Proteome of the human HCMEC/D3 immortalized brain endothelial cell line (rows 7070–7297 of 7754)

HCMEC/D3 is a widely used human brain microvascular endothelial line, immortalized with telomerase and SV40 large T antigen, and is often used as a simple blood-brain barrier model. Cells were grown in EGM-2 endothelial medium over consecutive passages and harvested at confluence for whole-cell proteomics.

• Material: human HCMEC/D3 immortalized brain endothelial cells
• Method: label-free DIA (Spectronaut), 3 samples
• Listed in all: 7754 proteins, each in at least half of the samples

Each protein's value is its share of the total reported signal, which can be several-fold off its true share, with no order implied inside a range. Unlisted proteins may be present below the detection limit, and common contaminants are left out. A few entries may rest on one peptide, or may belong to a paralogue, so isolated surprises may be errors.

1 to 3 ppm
ABCA3 (Phospholipid-transporting ATPase ABCA3); ABCC10 (ATP-binding cassette sub-family C member 10); ACE (Angiotensin-converting enzyme); ACSS1 (Acetyl-coenzyme A synthetase 2-like, mitochondrial); ADPRH (ADP-ribosylhydrolase ARH1); AK5 (Adenylate kinase isoenzyme 5); ALKBH8 (tRNA (carboxymethyluridine(34)-5-O)-methyltransferase ALKBH8); ANGPTL2 (Angiopoietin-related protein 2); APOL1 (Apolipoprotein L1); ARHGAP28 (Rho GTPase-activating protein 28); ARHGAP45 (Rho GTPase-activating protein 45); ARHGEF10L (Rho guanine nucleotide exchange factor 10-like protein); ARID3A (AT-rich interactive domain-containing protein 3A); ASB9 (Ankyrin repeat and SOCS box protein 9); ASXL1 (Polycomb group protein ASXL1).
ASXL2 (Putative Polycomb group protein ASXL2); ATP9A (Probable phospholipid-transporting ATPase IIA); ATXN1 (Ataxin-1); B3GNT2 (N-acetyllactosaminide beta-1,3-N-acetylglucosaminyltransferase 2); BACE2 (Beta-secretase 2); BBC3 (Bcl-2-binding component 3, isoforms 1/2); BCHE (Cholinesterase); BCORL1 (BCL-6 corepressor-like protein 1); BICRA (BRD4-interacting chromatin-remodeling complex-associated protein); BMP6 (Bone morphogenetic protein 6); BRAF (Serine/threonine-protein kinase B-raf); C1QTNF6 (Complement C1q tumor necrosis factor-related protein 6); C4BPA (C4b-binding protein alpha chain); CACNB3 (Voltage-dependent L-type calcium channel subunit beta-3); CASTOR2 (Cytosolic arginine sensor for mTORC1 subunit 2).
CBX2 (Chromobox protein homolog 2); CCDC85A (Coiled-coil domain-containing protein 85A); CCSER2 (Serine-rich coiled-coil domain-containing protein 2); CD40 (Tumor necrosis factor receptor superfamily member 5); CDH11 (Cadherin-11); CDT1 (DNA replication factor Cdt1); CEP112 (Centrosomal protein of 112 kDa); CEP120 (Centrosomal protein of 120 kDa); CHKA (Choline kinase alpha); CIB1 (Calcium and integrin-binding protein 1); CNTNAP3B/CNTNAP3 (Contactin-associated protein-like 3B); COA1 (Cytochrome c oxidase assembly factor 1 homolog); COL1A1 (Collagen alpha-1(I) chain); COQ10A/COQ10B (Coenzyme Q-binding protein COQ10 homolog A, mitochondrial); COQ8B (Atypical kinase COQ8B, mitochondrial).
CORO2B (Coronin-2B); CPQ (Carboxypeptidase Q); DCAF10 (DDB1- and CUL4-associated factor 10); DENND5A (DENN domain-containing protein 5A); DENND6A (Protein DENND6A); DHX32 (Putative pre-mRNA-splicing factor ATP-dependent RNA helicase DHX32); DIO3 (Thyroxine 5-deiodinase); DIXDC1 (Dixin); DMWD (Dystrophia myotonica WD repeat-containing protein); EEF2KMT (Protein-lysine N-methyltransferase EEF2KMT); EFCAB14 (EF-hand calcium-binding domain-containing protein 14); EIF2AK3 (Eukaryotic translation initiation factor 2-alpha kinase 3); ENPP4 (Bis(5'-adenosyl)-triphosphatase ENPP4); ENTPD1 (Ectonucleoside triphosphate diphosphohydrolase 1); ENTR1 (Endosome-associated-trafficking regulator 1).
ERCC2 (General transcription and DNA repair factor IIH helicase subunit XPD); ERF (ETS domain-containing transcription factor ERF); EVL (Ena/VASP-like protein); EXTL3 (Exostosin-like 3); FAIM (Fas apoptotic inhibitory molecule 1); FBXO21 (F-box only protein 21); FCHSD2 (F-BAR and double SH3 domains protein 2); FEZ1 (Fasciculation and elongation protein zeta-1); FLRT2 (Leucine-rich repeat transmembrane protein FLRT2); FXYD5 (FXYD domain-containing ion transport regulator 5); FZD4 (Frizzled-4); GALNT18 (Polypeptide N-acetylgalactosaminyltransferase 18); GAP43 (Neuromodulin); GATA3 (Trans-acting T-cell-specific transcription factor GATA-3); GBA2 (Non-lysosomal glucosylceramidase).
GCA (Grancalcin); GDPD5 (Glycerophosphodiester phosphodiesterase domain-containing protein 5); GFOD2 (Glucose-fructose oxidoreductase domain-containing protein 2); GGACT (Gamma-glutamylaminecyclotransferase); GIGYF1 (GRB10-interacting GYF protein 1); GJA5 (Gap junction alpha-5 protein); GNGT1 (Guanine nucleotide-binding protein G(T) subunit gamma-T1); GNPTAB (N-acetylglucosamine-1-phosphotransferase subunits alpha/beta); GPAM (Glycerol-3-phosphate acyltransferase 1, mitochondrial); GRB14 (Growth factor receptor-bound protein 14); GZF1 (GDNF-inducible zinc finger protein 1); HACE1 (E3 ubiquitin-protein ligase HACE1); HECW2 (E3 ubiquitin-protein ligase HECW2); HMGN5 (High mobility group nucleosome-binding domain-containing protein 5); HPGD (15-hydroxyprostaglandin dehydrogenase [NAD(+)]).
HPSE2 (Inactive heparanase-2); HS6ST1 (Heparan-sulfate 6-O-sulfotransferase 1); HTRA1 (Serine protease HTRA1); IGF2 (Insulin-like growth factor 2); INO80B (INO80 complex subunit B); IRF6 (Interferon regulatory factor 6); IRS1 (Insulin receptor substrate 1); ITGA8 (Integrin alpha-8); ITPKB (Inositol-trisphosphate 3-kinase B); JMJD8 (JmjC domain-containing protein 8); KBTBD4 (Kelch repeat and BTB domain-containing protein 4); KCNAB1 (Voltage-gated potassium channel subunit beta-1); KCNU1 (Potassium channel subfamily U member 1); KCTD17 (BTB/POZ domain-containing protein KCTD17); KDR (Vascular endothelial growth factor receptor 2).
KHDRBS3 (KH domain-containing, RNA-binding, signal transduction-associated protein 3); KLF13 (Krueppel-like factor 13); KLHDC8B (Kelch domain-containing protein 8B); KLHL20 (Kelch-like protein 20); LAMC2 (Laminin subunit gamma-2); LHPP (Phospholysine phosphohistidine inorganic pyrophosphate phosphatase); LIMCH1 (LIM and calponin homology domains-containing protein 1); LRMDA (Leucine-rich melanocyte differentiation-associated protein); LRRC41 (Leucine-rich repeat-containing protein 41); LSR (Lipolysis-stimulated lipoprotein receptor); LTBP2 (Latent-transforming growth factor beta-binding protein 2); MAN2A2 (Alpha-mannosidase 2x); MAN2B2 (Epididymis-specific alpha-mannosidase); MCC (Colorectal mutant cancer protein); MDFIC (MyoD family inhibitor domain-containing protein).
MEF2C (Myocyte-specific enhancer factor 2C); MINDY4 (Probable ubiquitin carboxyl-terminal hydrolase MINDY-4); MMP15 (Matrix metalloproteinase-15); MSMP (Prostate-associated microseminoprotein); MTG2 (Mitochondrial ribosome-associated GTPase 2); MUS81 (Structure-specific endonuclease subunit MUS81); MYO19 (Unconventional myosin-XIX); MYO9A (Unconventional myosin-IXa); N4BP3 (NEDD4-binding protein 3); NAGLU (Alpha-N-acetylglucosaminidase); NDEL1 (Nuclear distribution protein nudE-like 1); NEURL4 (Neuralized-like protein 4); OFD1 (Centriole and centriolar satellite protein OFD1); OR13C7/OR13C6P (Olfactory receptor 13C7); OSBPL7 (Oxysterol-binding protein-related protein 7).
PCDH1 (Protocadherin-1); PCGF3 (Polycomb group RING finger protein 3); PDE1A (Dual specificity calcium/calmodulin-dependent 3',5'-cyclic nucleotide phosphodiesterase 1A); PDGFRB (Platelet-derived growth factor receptor beta); PDK3 ([Pyruvate dehydrogenase (acetyl-transferring)] kinase isozyme 3, mitochondrial); PERP (p53 apoptosis effector related to PMP-22); PHLDA3 (Pleckstrin homology-like domain family A member 3); PICK1 (PRKCA-binding protein); PLD2 (Phospholipase D2); POLL (DNA polymerase lambda); POMT2 (Protein O-mannosyl-transferase 2); POT1 (Protection of telomeres protein 1); PPP1R16B (Protein phosphatase 1 regulatory inhibitor subunit 16B); PPP1R37 (Protein phosphatase 1 regulatory subunit 37); PPP1R3D (Protein phosphatase 1 regulatory subunit 3D).
PPP3CC (Serine/threonine-protein phosphatase 2B catalytic subunit gamma isoform); PRKAB2 (5'-AMP-activated protein kinase subunit beta-2); PRKCE (Protein kinase C epsilon type); PRUNE2 (Protein prune homolog 2); PTEN (Phosphatidylinositol 3,4,5-trisphosphate 3-phosphatase and dual-specificity protein phosphatase PTEN); RCHY1 (RING finger and CHY zinc finger domain-containing protein 1); REST (RE1-silencing transcription factor); RFX7 (DNA-binding protein RFX7); RHBDF1 (Inactive rhomboid protein 1); RIC1 (Guanine nucleotide exchange factor subunit RIC1); RNF144B (E3 ubiquitin-protein ligase RNF144B); RNF6 (E3 ubiquitin-protein ligase RNF6); RSAD1 (Radical S-adenosyl methionine domain-containing protein 1, mitochondrial); SBF2 (Myotubularin-related protein 13); SCARA3 (Scavenger receptor class A member 3).
SCARF1 (Scavenger receptor class F member 1); SEMA4C (Semaphorin-4C); SH3BGRL2 (SH3 domain-binding glutamic acid-rich-like protein 2); SH3PXD2A (SH3 and PX domain-containing protein 2A); SH3TC1 (SH3 domain and tetratricopeptide repeat-containing protein 1); SHQ1 (Protein SHQ1 homolog); SIAE (Sialate O-acetylesterase); SLC38A5 (Sodium-coupled neutral amino acid transporter 5); SLC39A9 (Zinc transporter ZIP9); SLC43A3 (Equilibrative nucleobase transporter 1); SLCO2A1 (Solute carrier organic anion transporter family member 2A1); SLF2 (SMC5-SMC6 complex localization factor protein 2); SMIM13 (Small integral membrane protein 13); SNAPC3 (snRNA-activating protein complex subunit 3); SPPL2B (Signal peptide peptidase-like 2B).
SSBP3 (Single-stranded DNA-binding protein 3); STAB2 (Stabilin-2); STAP2 (Signal-transducing adaptor protein 2); STARD5 (StAR-related lipid transfer protein 5); STC2 (Stanniocalcin-2); STK32C (Serine/threonine-protein kinase 32C); STXBP5 (Syntaxin-binding protein 5); STXBP6 (Syntaxin-binding protein 6); SUCO (SUN domain-containing ossification factor); SYT1 (Synaptotagmin-1); TAMALIN (Protein TAMALIN); TBXAS1 (Thromboxane-A synthase); TEFM (Transcription elongation factor, mitochondrial); TFPT (TCF3 fusion partner); TGFBRAP1 (Transforming growth factor-beta receptor-associated protein 1).
THBD (Thrombomodulin); THEM4 (Acyl-coenzyme A thioesterase THEM4); TM7SF2 (Delta(14)-sterol reductase TM7SF2); TMEM163 (Transmembrane protein 163); TMEM223 (Transmembrane protein 223); TMEM51 (Transmembrane protein 51); TMEM68 (DGAT1/2-independent enzyme synthesizing storage lipids); TMTC4 (Protein O-mannosyl-transferase TMTC4); TRAF3IP1 (TRAF3-interacting protein 1); TRAF6 (TNF receptor-associated factor 6); TRAPPC6A (Trafficking protein particle complex subunit 6A); TRIM2 (Tripartite motif-containing protein 2); TRIM23 (E3 ubiquitin-protein ligase TRIM23); TRIML2 (Probable E3 ubiquitin-protein ligase TRIML2); TRMT13 (tRNA:m(4)X modification enzyme TRM13 homolog).
TSPYL5 (Testis-specific Y-encoded-like protein 5); UBE3B (Ubiquitin-protein ligase E3B); UBN2 (Ubinuclein-2); UBXN8 (UBX domain-containing protein 8); UNC5B (Netrin receptor UNC5B); UNK (RING finger protein unkempt homolog); USP46 (Ubiquitin carboxyl-terminal hydrolase 46); USP53 (Ubiquitin carboxyl-terminal hydrolase 53); WDR81 (WD repeat-containing protein 81); WRN (Bifunctional 3'-5' exonuclease/ATP-dependent helicase WRN); XPR1 (Solute carrier family 53 member 1); ZBTB17 (Zinc finger and BTB domain-containing protein 17); ZDHHC21 (Palmitoyltransferase ZDHHC21); ZMIZ2 (Zinc finger MIZ domain-containing protein 2); ZNF460 (Zinc finger protein 460).
ZNF618 (Zinc finger protein 618); ZNF639 (Zinc finger protein 639); ZNF703 (Zinc finger protein 703).